## Slc22a7 (Solute carrier family 22 member 7) in Rattus norvegicus

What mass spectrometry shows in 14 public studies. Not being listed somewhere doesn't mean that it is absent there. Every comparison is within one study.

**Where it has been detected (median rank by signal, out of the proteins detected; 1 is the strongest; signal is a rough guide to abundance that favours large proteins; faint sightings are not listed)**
urine; #620 of 1900 (1 study)
primary hepatocytes; #1300 of 2200 (1 study)
liver; #1700 of 3400 (11 studies, middle half 1400 to 2000)

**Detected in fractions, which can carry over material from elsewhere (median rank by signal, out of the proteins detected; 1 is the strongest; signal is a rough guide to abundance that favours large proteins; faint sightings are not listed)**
liver, microsomes; #1600 of 5400 (1 study)